# Gelsolin (GSN), Macaca mulatta [F7HP21]

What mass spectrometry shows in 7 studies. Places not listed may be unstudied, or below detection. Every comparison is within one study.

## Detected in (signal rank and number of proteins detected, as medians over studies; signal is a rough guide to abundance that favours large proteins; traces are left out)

• aortic arch [no. 63 of 4800 (1 study)]
• femoral artery [no. 59 of 3500 (1 study)]
• uterus [no. 89 of 4800 (1 study)]
• carotid artery [no. 88 of 4500 (1 study)]
• femoral vein [no. 77 of 3300 (1 study)]
• fallopian tube [no. 110 of 6400 (1 study)]
• aqueous humor [no. 19 of 170 (1 study)]
• ileocecum [no. 110 of 5300 (1 study)]
• facial skin [no. 96 of 3400 (1 study)]
• stomach [no. 150 of 6600 (1 study)]
• cecum [no. 150 of 6500 (1 study)]
• ovary [no. 140 of 4400 (1 study)]
• lung [no. 180 of 6200 (1 study)]
• skin of back [no. 180 of 5300 (1 study)]
• cerebrospinal fluid [no. 86 of 750 (1 study)]
• spleen [no. 280 of 6400 (1 study)]
• seminal plasma [no. 150 of 1600 (1 study)]
• pituitary gland [no. 350 of 7200 (1 study)]
• adrenal gland [no. 700 of 7100 (1 study)]
• kidney [no. 660 of 5900 (1 study)]
• entorhinal cortex [no. 340 of 1300 (1 study)]
• pancreas [no. 1100 of 5300 (1 study)]

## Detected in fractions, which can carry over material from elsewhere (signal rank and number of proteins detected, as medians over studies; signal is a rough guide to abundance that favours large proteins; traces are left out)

• amniotic fluid, depleted of abundant proteins [no. 20 of 1300 (1 study)]
• blood plasma, depleted of abundant proteins [no. 22 of 300 (1 study)]

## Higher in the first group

• ovary of female rhesus macaques; elderly (23-27 years) vs juvenile (3 years): 1.9-fold (n=4)

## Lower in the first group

• albumin-depleted amniotic fluid from pregnant rhesus macaques; gestation day 110 vs day 85: 1.3-fold (n=7)
• albumin-depleted amniotic fluid from pregnant rhesus macaques; gestation day 135 vs day 85: 1.4-fold (n=7)
• aqueous humor of rhesus macaques with porcine corneal xenografts; rejection ongoing vs surviving non-rejected graft: 1.6-fold (n=5)
• aqueous humor of rhesus macaques with porcine corneal xenografts; graft rejection vs surviving non-rejected graft: 2.7-fold (n=5)